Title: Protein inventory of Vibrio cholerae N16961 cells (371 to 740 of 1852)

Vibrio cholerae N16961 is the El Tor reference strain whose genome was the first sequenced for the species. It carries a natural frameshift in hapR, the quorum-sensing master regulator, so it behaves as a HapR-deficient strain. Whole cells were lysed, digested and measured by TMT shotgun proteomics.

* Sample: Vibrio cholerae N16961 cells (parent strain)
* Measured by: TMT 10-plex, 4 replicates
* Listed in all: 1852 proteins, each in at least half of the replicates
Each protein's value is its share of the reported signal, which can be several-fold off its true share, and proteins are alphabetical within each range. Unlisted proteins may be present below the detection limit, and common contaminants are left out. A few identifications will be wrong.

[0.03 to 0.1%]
* ackA2 (Acetate kinase 2) [Q9KMT5]
* acsA (Acetyl-coenzyme A synthetase) [Q9KV59]
* add (Adenosine deaminase) [Q9KNI7]
* alr1 (Alanine racemase) [Q9KUY6]
* astD (N-succinylglutamate 5-semialdehyde dehydrogenase) [Q9KNW4]
* atpG (ATP synthase gamma chain) [Q9KNH4]
* bamB (Outer membrane protein assembly factor BamB) [Q9KTW8]
* bamC (Outer membrane protein assembly factor BamC) [Q9KQ48]
* capV (cGAMP-activated phospholipase) [Q9KVG8]
* carA (Carbamoyl phosphate synthase small chain) [Q9KPH8]
* cheR1 (Chemotaxis protein methyltransferase 1) [Q9KQ06]
* csrA (Translational regulator CsrA) [Q9KUH3]
* cysD (Sulfate adenylyltransferase subunit 2) [Q9KP19]
* deoC (Deoxyribose-phosphate aldolase) [Q9KPL7]
* deoD1 (Purine nucleoside phosphorylase DeoD-type 1) [Q9KPM0]
* deoD2 (Purine nucleoside phosphorylase DeoD-type 2) [Q9KNB2]
* der (GTPase Der) [Q9KTW7]
* dnaN (Beta sliding clamp) [Q9KVX5]
* epsE (Type II secretion system ATPase E) [P37093]
* fabA (3-hydroxydecanoyl-[acyl-carrier-protein] dehydratase) [Q9KS00]
* fabF (3-oxoacyl-[acyl-carrier-protein] synthase 2) [Q9KQH9]
* fadJ (Fatty acid oxidation complex subunit alpha) [Q9KT58]
* ffh (Signal recognition particle protein) [Q9KUG1]
* ftsY (Signal recognition particle receptor FtsY) [Q9KVJ6]
* glgB (1,4-alpha-glucan branching enzyme GlgB) [Q9KNE8]
* glgC1 (Glucose-1-phosphate adenylyltransferase 1) [Q9KRB5]
* glpB (Anaerobic glycerol-3-phosphate dehydrogenase subunit B) [Q9KLJ6]
* gmhA (Phosphoheptose isomerase) [Q9KPY2]
* gpsA (Glycerol-3-phosphate dehydrogenase [NAD(P)+]) [Q9KNT0]
* grcA (Autonomous glycyl radical cofactor) [Q9KPK6]
* gshA (Glutamate--cysteine ligase) [Q9KUG5]
* hemE (Uroporphyrinogen decarboxylase) [Q9KV26]
* hflX (GTPase HflX) [Q9KV10]
* hlyB (Methyl-accepting chemotaxis protein HlyB) [P15492]
* hupB (DNA-binding protein HU-beta) [Q9KQS9]
* ilvD (Dihydroxy-acid dehydratase) [Q9KVW0]
* ispH (4-hydroxy-3-methylbut-2-enyl diphosphate reductase) [Q9KU44]
* kdsA (2-dehydro-3-deoxyphosphooctonate aldolase) [Q9KQ29]
* leuB (3-isopropylmalate dehydrogenase) [Q9KP82]
* leuC (3-isopropylmalate dehydratase large subunit) [Q9KP81]
* ligA (DNA ligase) [Q9KTD1]
* lpp (Major outer membrane lipoprotein Lpp) [Q9KNA6]
* menC (o-succinylbenzoate synthase) [Q9KQM6]
* metE (5-methyltetrahydropteroyltriglutamate--homocysteine methyltransferase) [Q9KRD8]
* metH (Methionine synthase) [Q9KUW9]
* mfd (Transcription-repair-coupling factor) [Q9KQW2]
* mglA (Galactose/methyl galactoside import ATP-binding protein MglA) [Q9KSD1]
* msbA (ATP-dependent lipid A-core flippase) [Q9KQW9]
* mtnN (5'-methylthioadenosine/S-adenosylhomocysteine nucleosidase) [Q9KPI8]
* murD (UDP-N-acetylmuramoylalanine--D-glutamate ligase) [Q9KPG5]
* nadB (L-aspartate oxidase) [Q9KPA4]
* nagK (N-acetyl-D-glucosamine kinase) [Q9KRV2]
* napA (Periplasmic nitrate reductase) [Q9KLR4]
* ndk (Nucleoside diphosphate kinase) [Q9KTX4]
* nqrB (Na(+)-translocating NADH-quinone reductase subunit B) [Q9KPS2]
* parC (DNA topoisomerase 4 subunit A) [Q9KPE0]
* parE (DNA topoisomerase 4 subunit B) [Q9KPD9]
* pdxJ (Pyridoxine 5'-phosphate synthase) [Q9KPB5]
* pstB2 (Phosphate import ATP-binding protein PstB 2) [Q9KN92]
* ptsH (Phosphocarrier protein HPr) [Q9KTD6]
* purD (Phosphoribosylamine--glycine ligase) [Q9KV81]
* purH (Bifunctional purine biosynthesis protein PurH) [Q9KV80]
* purT (Formate-dependent phosphoribosylglycinamide formyltransferase) [Q9KSM8]
* pyrH (Uridylate kinase) [Q9KPV4]
* pyrI (Aspartate carbamoyltransferase regulatory chain) [Q9KP65]
* rapA (RNA polymerase-associated protein RapA) [Q9KP70]
* rbsA (Ribose import ATP-binding protein RbsA) [Q9KN37]
* recA (Protein RecA) [P45383]
* rplL (Large ribosomal subunit protein bL12) [Q9KV31]
* rplP (Large ribosomal subunit protein uL16) [Q9KNZ1]
* rplX (Large ribosomal subunit protein uL24) [Q9KNZ5]
* rpmH (Large ribosomal subunit protein bL34) [Q9KVY1]
* rraA (Regulator of ribonuclease activity A) [Q9KNQ9]
* serC (Phosphoserine aminotransferase) [Q9KSU7]
* speA (Biosynthetic arginine decarboxylase) [Q9KLD1]
* thyA (Thymidylate synthase) [O66108]
* tpiA (Triosephosphate isomerase) [Q9KNR1]
* trxB (Thioredoxin reductase) [Q9KSS4]
* uvrA (UvrABC system protein A) [Q9KUW5]
* VC_0067 (Aminopeptidase P) [Q9KVS2]
* VC_0098 (Methyl-accepting chemotaxis protein) [Q9KVP3]
* VC_0164 (Multidrug resistance protein, putative) [Q9KVI2]
* VC_0165 (HlyD_D23 domain-containing protein) [Q9KVI1]
* VC_0252 (Acetyltransferase RfbO, CysE/LacA/LpxA/NodL family) [H9L4Q4]
* VC_0296 (Biotin carboxyl carrier protein of acetyl-CoA carboxylase) [Q9KV61]
* VC_0392 (Aminotransferase, class V) [Q9KUW7]
* VC_0405 (MSHA biogenesis protein MshE) [Q9KUV7]
* VC_0422 (TldD protein) [Q9KUU3]
* VC_0538 (Thiosulfate ABC transporter, periplasmic thiosulfate-binding protein) [Q9KUI3]
* VC_0554 (Protease, insulinase family/protease, insulinase family) [Q9KUG7]
* VC_0578 (Hemolysin, putative) [Q9KUE3]
* VC_0612 (Cellobiose/cellodextrin-phosphorylase, putative) [Q9KUB1]
* VC_0665 (Sigma-54 dependent transcriptional regulator) [Q9KU59]
* VC_0717 (Protease, putative) [Q9KU13]
* VC_0719 (Phosphate regulon transcriptional regulatory protein PhoB) [Q9KU11]
* VC_0737 (Acetoin utilization protein AcuB, putative) [Q9KTZ3]
* VC_0811 (NERD domain-containing protein) [Q9KTS7]
* VC_0899 (AMP nucleosidase) [Q9KTK3]
* VC_0900 (GGDEF family protein) [Q9KTK2]
* VC_0945 (UPF0250 protein VC_0945) [Q9KTF7]
* VC_0947 (Serine-type D-Ala-D-Ala carboxypeptidase) [Q9KTF5]
* VC_0993 (N-acetylglucosamine repressor) [Q9KTB0]
* VC_1039 (AsmA protein) [Q9KT66]
* VC_1095 (Oligopeptide ABC transporter, ATP-binding protein) [Q9KT10]
* VC_1148 (HTH-type transcriptional regulator HexR) [Q9KSV8]
* VC_1149 (Glutamate decarboxylase, putative) [Q9KSV7]
* VC_1178 (YrdC-like domain-containing protein) [Q9KSS8]
* VC_1184 (NifS-related protein) [Q9KSS2]
* VC_1197 (Chemotaxis protein CheX) [Q9KSQ9]
* VC_1248 (Methyl-accepting chemotaxis protein) [Q9KSK8]
* VC_1313 (Methyl-accepting chemotaxis protein) [Q9KSE4]
* VC_1334 (Tricarboxylic transport TctC) [Q9KSC4]
* VC_1346 (Fumarylacetoacetate hydrolase family protein) [Q9KSB3]
* VC_1382 (ATP-dependent helicase HrpA) [Q9KS77]
* VC_1523 (PBP_domain domain-containing protein) [Q9KRW1]
* VC_1624 (Carboxynorspermidine synthase) [Q9KRL3]
* VC_1671 (Cystathionine beta-lyase) [Q9KRH1]
* VC_1740 (Acyl-coenzyme A dehydrogenase) [Q9KRA2]
* VC_1754 (Paraquat-inducible protein B) [Q9KR88]
* VC_1756 (Periplasmic linker protein, putative) [Q9KR86]
* VC_1757 (Transporter, AcrB/D/F family) [Q9KR85]
* VC_1826 (PTS system, fructose-specific IIABC component) [Q9KR21]
* VC_1859 (Methyl-accepting chemotaxis protein) [Q9KQY8]
* VC_1873 (UPF0229 protein VC_1873) [Q9KQX4]
* VC_1874 (SpoVR family protein) [Q9KQX3]
* VC_1894 (Penicillin-binding protein activator LpoB) [Q9KQV4]
* VC_1898 (Methyl-accepting chemotaxis protein) [Q9KQV0]
* VC_1993 (2,4-dienoyl-CoA reductase) [Q9KQK5]
* VC_1994 (Protease 4) [Q9KQK4]
* VC_2064 (Protein phosphatase CheZ) [Q9KQD6]
* VC_2137 (Sigma-54 dependent transcriptional activator) [Q9KQ66]
* VC_2168 (DUF2066 domain-containing protein) [Q9KQ36]
* VC_2362 (Threonine synthase) [Q9KPK5]
* VC_2364 (Bifunctional aspartokinase/homoserine dehydrogenase) [Q9KPK3]
* VC_2373 (Glutamate synthase, large subunit) [Q9KPJ4]
* VC_2374 (Glutamate synthase, small subunit) [Q9KPJ3]
* VC_2422 (Nicotinate-nucleotide diphosphorylase (carboxylating)) [Q9KPE6]
* VC_2440 (Adenylate cyclase) [Q9KPD2]
* VC_2441 (Phosphate transport regulator) [Q9KPD1]
* VC_2451 (GTP pyrophosphokinase) [H9L4Q9]
* VC_2482 (Acetolactate synthase small subunit) [Q9KP91]
* VC_2483 (Acetolactate synthase) [Q9KP90]
* VC_2485 (Transcriptional regulator, LysR family) [Q9KP88]
* VC_2507 (PINc domain-containing protein) [Q9KP69]
* VC_2512 (Translation initiation inhibitor) [Q9KP64]
* VC_2528 (Lipopolysaccharide export system ATP-binding protein LptB) [H9L4Q7]
* VC_2568 (Peptidyl-prolyl cis-trans isomerase) [Q9KP11]
* VC_2681 (Malate oxidoreductase, putative) [Q9KNQ0]
* VC_2684 (Bifunctional aspartokinase/homoserine dehydrogenase) [Q9KNP7]
* VC_A0031 (Methyl-accepting chemotaxis protein) [Q9KND4]
* VC_A0034 (HDOD domain-containing protein) [Q9KND1]
* VC_A0061 (ATP-dependent RNA helicase, DEAD box family) [Q9KNA4]
* VC_A0080 (GGDEF family protein) [Q9KN85]
* VC_A0200 (DUF3696 domain-containing protein) [Q9KMW6]
* VC_A0308 (Deoxyguanosinetriphosphate triphosphohydrolase-like protein 2) [Q9KMM3]
* VC_A0513 (Amino acid biosynthesis aminotransferase) [Q9KM75]
* VC_A0568 (Conjugal transfer protein TraF) [Q9KM21]
* VC_A0573 (DamX-related protein) [Q9KM16]
* VC_A0575 (Transcriptional regulator, LysR family) [Q9KM14]
* VC_A0628 (SecA-related protein) [Q9KLW3]
* VC_A0774 (UDP-glucose 4-epimerase) [Q9KLH0]
* VC_A0832 (Methyltransferase, putative) [Q9KLB4]
* VC_A0906 (Methyl-accepting chemotaxis protein) [Q9KL42]
* VC_A0921 (PlsC domain-containing protein) [Q9KL28]
* VC_A0985 (Oxidoreductase/iron-sulfur cluster-binding protein) [Q9KKW5]
* VC_A0994 (Amidinotransferase) [Q9KKV6]
* VC_A1034 (Methyl-accepting chemotaxis protein) [Q9KKR7]
* VC_A1039 (Amino acid ABC transporter, periplasmic amino acid-binding protein) [Q9KKR3]
* VC_A1041 (Phosphomannomutase, putative) [Q9KKR1]
* VC_A1054 (NAD(P)-bd_dom domain-containing protein) [Q9KKP8]
* VC_A1077 (NirV) [Q9KKM6]
* VC_A1114 (ParB family protein) [Q9KKJ3]
* vxrB (Transcriptional regulatory protein VxrB) [Q9KM23]
* yajC (Sec translocon accessory complex subunit YajC) [Q9KTY8]
* ychF (Ribosome-binding ATPase YchF) [Q9KQ20]
* zapB (Cell division protein ZapB) [Q9KNP5]

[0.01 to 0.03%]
* acpP (Acyl carrier protein) [Q9KQH8]
* apaH (Bis(5'-nucleosyl)-tetraphosphatase, symmetrical) [Q9KUS4]
* apt (Adenine phosphoribosyltransferase) [Q9KT52]
* asd2 (Aspartate-semialdehyde dehydrogenase 2) [P23247]
* astE (Succinylglutamate desuccinylase) [Q9KSL4]
* bsrV (Broad specificity amino-acid racemase) [Q9KSE5]
* cheB1 (Protein-glutamate methylesterase/protein-glutamine glutaminase 1) [Q9KQD8]
* cmk (Cytidylate kinase) [Q9KQT2]
* cobT (Nicotinate-nucleotide--dimethylbenzimidazole phosphoribosyltransferase) [Q9KSL9]
* corC (Magnesium and cobalt efflux protein CorC) [Q9KTE3]
* cqsS (CAI-1 autoinducer sensor kinase/phosphatase CqsS) [Q9KM66]
* cutC (PF03932 family protein CutC) [Q9KU00]
* cysJ (Sulfite reductase [NADPH] flavoprotein alpha-component) [Q9KUX4]
* dapD (2,3,4,5-tetrahydropyridine-2,6-dicarboxylate N-succinyltransferase) [Q9KPN7]
* def1 (Peptide deformylase 1) [Q9KVU3]
* dksA (RNA polymerase-binding transcription factor DksA) [Q9KUC6]
* dnaX (DNA polymerase III subunit gamma/tau) [Q9KT51]
* dxs (1-deoxy-D-xylulose-5-phosphate synthase) [Q9KTL3]
* fadB (Fatty acid oxidation complex subunit alpha) [Q9KNI1]
* galK (Galactokinase) [Q9KRP1]
* glgA (Glycogen synthase) [Q9KRB6]
* glmU (Bifunctional protein GlmU) [Q9KNH7]
* glnE (Bifunctional glutamine synthetase adenylyltransferase/adenylyl-removing enzyme) [Q9KPD4]
* groES2 (Co-chaperonin GroES 2) [Q9KLC7]
* gshB (Glutathione synthetase) [Q9KUP7]
* hemG (Protoporphyrinogen IX dehydrogenase [quinone]) [Q9KNI4]
* hflD (High frequency lysogenization protein HflD homolog) [Q9KSX9]
* hisC (Histidinol-phosphate aminotransferase) [Q9KSX2]
* infC (Translation initiation factor IF-3) [O68844]
* irgA (Iron-regulated outer membrane virulence protein) [P0C6R0]
* iscR (HTH-type transcriptional regulator IscR) [Q9KTY3]
* lepA (Elongation factor 4) [Q9KPB0]
* leuD (3-isopropylmalate dehydratase small subunit) [Q9KP80]
* lptE (LPS-assembly lipoprotein LptE) [Q9KTE8]
* malF (Maltose/maltodextrin transport system permease protein MalF) [Q9KL06]
* malT (HTH-type transcriptional regulator MalT) [Q9KNF3]
* map (Methionine aminopeptidase) [Q9KPV1]
* menB (1,4-dihydroxy-2-naphthoyl-CoA synthase) [Q9KQM5]
* mltF (Membrane-bound lytic murein transglycosylase F) [Q9KTN5]
* mnmE (tRNA modification GTPase MnmE) [Q9KVY5]
* mnmG (tRNA uridine 5-carboxymethylaminomethyl modification enzyme MnmG) [Q9KNG4]
* moaC (Cyclic pyranopterin monophosphate synthase) [Q9KT79]
* mpl (UDP-N-acetylmuramate--L-alanyl-gamma-D-glutamyl-meso-2,6-diaminoheptandioate ligase) [Q9KP37]
* mrcA (Penicillin-binding protein 1A) [Q9KNU5]
* mukE (Chromosome partition protein MukE) [Q9KRC7]
* murC (UDP-N-acetylmuramate--L-alanine ligase) [Q9KPG8]
* nusB (Transcription antitermination protein NusB) [Q9KPU5]
* pcnB (Poly(A) polymerase I) [Q9KUC8]
* polA (DNA polymerase I) [Q9KVN3]
* ppx (Exopolyphosphatase) [Q9KU08]
* proC (Pyrroline-5-carboxylate reductase) [Q9KUQ5]
* psd (Phosphatidylserine decarboxylase proenzyme) [Q9KV19]
* pyrD (Dihydroorotate dehydrogenase (quinone)) [Q9KRZ2]
* pyrE (Orotate phosphoribosyltransferase) [Q9KVD5]
* pyrF (Orotidine 5'-phosphate decarboxylase) [Q9KQT7]
* radA (DNA repair protein RadA) [Q9KPM4]
* rbfA (Ribosome-binding factor A) [Q9KU79]
* rbsK (Ribokinase) [Q9KN34]
* ribB (3,4-dihydroxy-2-butanone 4-phosphate synthase) [Q9KPU3]
* ribH (6,7-dimethyl-8-ribityllumazine synthase) [Q9KPU4]
* rimM (Ribosome maturation factor RimM) [Q9KUF9]
* rlmE (Ribosomal RNA large subunit methyltransferase E) [Q9KU87]
* rlmJ (Ribosomal RNA large subunit methyltransferase J) [Q9KVF9]
* rlmL (Ribosomal RNA large subunit methyltransferase K/L) [Q9KRZ5]
* rlmN (Dual-specificity RNA methyltransferase RlmN) [Q9KTX3]
* rluD (Ribosomal large subunit pseudouridine synthase D) [Q9KU20]
* rnb (Exoribonuclease 2) [Q9KLE1]
* rpmI (Large ribosomal subunit protein bL35) [O68845]
* rpoS (RNA polymerase sigma factor RpoS) [O51804]
* rpsT (Small ribosomal subunit protein bS20) [O34239]
* seqA (Negative modulator of initiation of replication) [Q9KQA4]
* skp (Chaperone protein Skp) [Q9KPW1]
* slyD (FKBP-type peptidyl-prolyl cis-trans isomerase SlyD) [Q9KNX6]
* srmB (ATP-dependent RNA helicase SrmB) [Q9KU63]
* tmaR (Pole-localizer protein TmaR) [Q9KLK2]
* toxS (Transmembrane regulatory protein ToxS) [P24003]
* tpm (Thiopurine S-methyltransferase) [Q9KSN0]
* trmB (tRNA (guanine-N(7)-)-methyltransferase) [Q9KUR2]
* ubiB (Probable protein kinase UbiB) [Q9KVQ4]
* uup (ATP-binding protein Uup) [Q9KRZ7]
* VC_0078 (Ferritin) [Q9KVR1]
* VC_0105 (Delta-aminolevulinic acid dehydratase) [Q9KVN6]
* VC_0112 (Cytochrome c4) [Q9KVM9]
* VC_0132 (Lipoprotein) [Q9KVL0]
* VC_0142 (DUF4145 domain-containing protein) [Q9KVK1]
* VC_0170 (Peptide ABC transporter, ATP-binding protein) [Q9KVH6]
* VC_0186 (Glutathione reductase) [Q9KVG0]
* VC_0190 (DNA helicase) [Q9KVF6]
* VC_0216 (Methyl-accepting chemotaxis protein) [Q9KVD0]
* VC_0231 (Capsular polysaccharide biosynthesis protein) [Q9KVB5]
* VC_0232 (Capsular polysaccharide biosynthesis protein) [Q9KVB4]
* VC_0234 (Glycosyl transferase) [Q9KVB2]
* VC_0285 (2-dehydro-3-deoxy-phosphogluconate aldolase) [Q9KV72]
* VC_0333 (Transcriptional reguator, TetR family) [Q9KV25]
* VC_0344 (N-acetylmuramoyl-L-alanine amidase) [Q9KV14]
* VC_0371 (Replicative DNA helicase) [Q9KUY7]
* VC_0395 (UTP--glucose-1-phosphate uridylyltransferase) [Q9KUW4]
* VC_0429 (TRAP C4-dicarboxylate transport system permease DctM subunit domain-containing protein) [Q9KUT6]
* VC_0462 (Twitching motility protein PilT) [Q9KUQ3]
* VC_0463 (Twitching motility protein PilT) [Q9KUQ2]
* VC_0466 (Putative pre-16S rRNA nuclease) [Q9KUP9]
* VC_0512 (Methyl-accepting chemotaxis protein) [Q9KUK6]
* VC_0522 (Beta-ketoadipate enol-lactone hydrolase, putative) [Q9KUJ8]
* VC_0552 (Quinone oxidoreductase) [Q9KUG9]
* VC_0565 (Protease DegS) [Q9KUF6]
* VC_0608 (Iron(III) ABC transporter, periplasmic iron-compound-binding protein) [Q9KUB5]
* VC_0658 (C-di-GMP phosphodiesterase A-related protein) [Q9KU65]
* VC_0736 (Isocitrate lyase) [Q9KTZ4]
* VC_0745 (Nus factor SuhB) [Q9KTY5]
* VC_0758 (HTH cro/C1-type domain-containing protein) [Q9KTX2]
* VC_0806 (FAD-dependent protein C-terminal domain-containing protein) [Q9KTT2]
* VC_1025 (Molybdenum cofactor biosynthesis protein B) [Q9KT80]
* VC_1031 (Inosine monophosphate dehydrogenase-related protein) [Q9KT74]
* VC_1040 (Corrinoid adenosyltransferase) [Q9KT65]
* VC_1070 (Phosphatase, putative) [Q9KT35]
* VC_1071 (Transporter, putative) [Q9KT34]
* VC_1089 (Periplasmic binding protein-related protein) [Q9KT16]
* VC_1093 (Oligopeptide ABC transporter, permease protein) [Q9KT12]
* VC_1101 (ABC transporter substrate-binding protein) [Q9KT04]
* VC_1130 (DNA-binding protein) [Q9KSX6]
* VC_1181 (Transport ATP-binding protein CydD) [Q9KSS5]
* VC_1195 (Lipoprotein, putative) [Q9KSR1]
* VC_1235 (Sodium/dicarboxylate symporter) [Q9KSM1]
* VC_1300 (L-serine dehydratase) [Q9KSF6]
* VC_1403 (Methyl-accepting chemotaxis protein) [Q9KS57]
* VC_1433 (UspA domain-containing protein) [Q9KS28]
* VC_1441 (Cytochrome c oxidase, subunit CcoO) [Q9KS20]
* VC_1539 (Probable ketoamine kinase VC_1539) [Q9KRU5]
* VC_1577 (Lipid A biosynthesis lauroyl acyltransferase) [Q9KRQ9]
* VC_1579 (Enterobactin synthetase component F-related protein) [Q9KRQ7]
* VC_1590 (Acetolactate synthase) [Q9KRP6]
* VC_1621 (Agglutination protein) [Q9KRL6]
* VC_1643 (Methyl-accepting chemotaxis protein) [Q9KRJ7]
* VC_1663 (Heat shock protein HslJ) [Q9KRH9]
* VC_1703 (Uncharacterized protein) [Q9KRD9]
* VC_1769 (Site-specific DNA-methyltransferase (adenine-specific)) [Q9KR74]
* VC_1819 (Aldehyde dehydrogenase) [Q9KR28]
* VC_1853 (UPF0319 protein VC_1853) [Q9KQZ4]
* VC_1868 (Methyl-accepting chemotaxis protein) [Q9KQX9]
* VC_1887 (Peptidoglycan binding protein CsiV) [Q9KQW1]
* VC_1899 (Card1 endonuclease domain-containing protein) [Q9KQU9]
* VC_1907 (Cys regulon transcriptional activator) [Q9KQU1]
* VC_1909 (DNA repair protein) [Q9KQT9]
* VC_1956 (Lytic murein transglycosylase, putative) [Q9KQP2]
* VC_1989 (tRNA threonylcarbamoyladenosine biosynthesis protein TsaB) [Q9KQK9]
* VC_2038 (Phosphorelay protein LuxU) [Q9KQG0]
* VC_2039 (Nucleoid-associated protein VC_2039) [Q9KQF9]
* VC_2067 (MinD-related protein) [Q9KQD3]
* VC_2125 (Flagellar motor switch protein FliN) [Q9KQ76]
* VC_2135 (Sigma-54 dependent response regulator) [Q9KQ67]
* VC_2165 (Arsenate reductase) [Q9KQ39]
* VC_2197 (Flagellar hook protein FlgE) [Q9KQ10]
* VC_2207 (FlgO domain-containing protein) [Q9KQ00]
* VC_2208 (Flagellar protein FlgT) [Q9KPZ9]
* VC_2237 (Membrane-bound lytic murein transglycosylase D) [Q9KPX5]
* VC_2270 (Riboflavin synthase, alpha subunit) [Q9KPU2]
* VC_2289 (FAD:protein FMN transferase) [Q9KPS3]
* VC_2299 (Peptidyl-prolyl cis-trans isomerase) [Q9KPR7]
* VC_2415 (Pyruvate dehydrogenase complex repressor) [Q9KPF3]
* VC_2472 (tRNA-modifying protein YgfZ) [Q9KPA1]
* VC_2518 (MlaD domain-containing protein) [Q9KP58]
* VC_2548 (Translocation and assembly module subunit TamA) [Q9KP31]
* VC_2603 (Asparaginase, putative) [Q9KNX7]
* VC_2617 (Arginine/ornithine succinyltransferase, putative) [Q9KNW3]
* VC_2627 (DamX-related protein) [Q9KNV3]
* VC_2654 (Rhodanese domain-containing protein) [Q9KNS7]
* VC_2773 (ParA family protein) [Q9KNG6]
* VC_A0026 (UPF0319 protein VC_A0026) [Q9KND9]
* VC_A0047 (Biotin_lipoyl_2 domain-containing protein) [Q9KNB8]
* VC_A0108 (Type VI secretion system contractile sheath large subunit) [Q9KN57]
* VC_A0199 (DUF262 domain-containing protein) [Q9KMW7]
* VC_A0268 (Methyl-accepting chemotaxis protein) [Q9KMQ2]
* VC_A0270 (Serine-type D-Ala-D-Ala carboxypeptidase) [Q9KMQ0]
* VC_A0514 (Zn_protease domain-containing protein) [Q9KM74]
* VC_A0607 (Regulator of nucleoside diphosphate kinase) [Q9KLY4]
* VC_A0617 (Molybdopterin molybdenumtransferase) [Q9KLX4]
* VC_A0644 (NADH oxidase, putative) [Q9KLU7]
* VC_A0691 (Acetoacetyl-CoA reductase) [Q9KLQ1]
* VC_A0728 (AAA_15 domain-containing protein) [Q9KLL5]
* VC_A0738 (TraF protein) [Q9KLK5]
* VC_A0740 (UPF0502 protein VC_A0740) [Q9KLK3]
* VC_A0802 (Sulfatase domain-containing protein) [Q9KLE4]
* VC_A0807 (Phosphate-binding protein) [Q9KLD9]
* VC_A0814 (Agmatinase) [Q9KLD2]
* VC_A0900 (Lactamase_B domain-containing protein) [Q9KL48]
* VC_A1020 (Transcriptional regulator, LysR family) [Q9KKT0]
* VC_A1027 (Maltose operon periplasmic protein, putative) [Q9KKS3]
* VC_A1067 (Aldehyde dehydrogenase) [Q9KKN5]
* VC_A1069 (Methyl-accepting chemotaxis protein) [Q9KKN3]
* VC_A1075 (PEGA domain-containing protein) [Q9KKM8]
* VC_A1087 (Anti-sigma F factor antagonist, putative) [Q9KKL6]
* VC_A1095 (Phosphorelay protein LuxU) [Q9KKK9]
* VC_A1096 (Chemotaxis protein CheY) [Q9KKK8]
* xseA (Exodeoxyribonuclease 7 large subunit) [Q9KTW4]